# Arabidopsis thaliana TIF3I1 – Eukaryotic translation initiation factor 3 subunit I [Q38884]

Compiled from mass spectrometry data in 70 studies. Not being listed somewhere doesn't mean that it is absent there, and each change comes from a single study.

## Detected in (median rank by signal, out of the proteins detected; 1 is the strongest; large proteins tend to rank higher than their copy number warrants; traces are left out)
cell suspension culture  #150 of 4800 (1 study)
mature pollen  #160 of 3700 (1 study)
embryo  #150 of 1900 (1 study)
cultured cells  #430 of 3500 (3 studies, 210 to 820)
root  #800 of 5700 (6 studies, 480 to 980)
seedling  #700 of 3800 (21 studies, middle half 440 to 890)
whole plant  #780 of 4600 (5 studies, 540 to 1600)
leaf  #670 of 2600 (13 studies, middle half 440 to 1000)
seed  #560 of 1400 (3 studies, 430 to 650)
dry seed  #810 of 2800 (1 study)
shoot  #1100 of 4400 (5 studies, 510 to 1900)
rosette  #940 of 3100 (4 studies, 400 to 1300)
leaf epidermis  #1400 of 3700 (1 study)
seedling (Arabidopsis thaliana with Actinacidiphila cocklensis)  #1200 of 2400 (1 study)
leaf epidermis (Arabidopsis thaliana with Fusarium graminearum)  #1500 of 3600 (1 study)
seedling (Arabidopsis thaliana with Actinacidiphila bryophytorum)  #1200 of 2400 (1 study)

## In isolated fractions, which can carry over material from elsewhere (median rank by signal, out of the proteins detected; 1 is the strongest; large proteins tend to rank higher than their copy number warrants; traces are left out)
cell suspension culture, soluble fraction  #94 of 6000 (1 study)
cultured cells, clathrin-coated vesicles  #360 of 3400 (1 study)
hypocotyl, cytosol  #440 of 2900 (1 study)
leaf nuclei, nuclear extract  #380 of 1600 (1 study)
inflorescence, nuclei-enriched extract  #550 of 3200 (1 study)
seed, monosomes  #830 of 6300 (1 study)
leaf, membranes  #540 of 2600 (1 study)
cotyledon, soluble fraction  #500 of 1800 (1 study)
seed, polysomes  #900 of 5300 (1 study)
chloroplasts  #810 of 3700 (1 study)
root, plasma membrane  #1400 of 4800 (1 study)

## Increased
26 h vs 6 h after imbibition — seeds of Arabidopsis thaliana Col-0 — 2× (n=3)

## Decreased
carbon starvation vs control with carbon — Arabidopsis thaliana Col-0 plants — 2× (n=4)

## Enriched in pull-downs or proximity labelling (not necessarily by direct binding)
YFP-RH3 pull-down vs untransformed control, Pst DC3000 hrcC- inoculated — anti-GFP pull-downs from leaves of adult Arabidopsis thaliana plants inoculated with Pseudomonas syringae pv. tomato DC3000 hrcC- — 4× (n=3)
YFP-RH3 pull-down vs untransformed control, Pst DC3000 (HopZ1a) inoculated — anti-GFP pull-downs from leaves of adult Arabidopsis thaliana plants inoculated with Pseudomonas syringae pv. tomato DC3000 (HopZ1a) — 3.7× (n=3)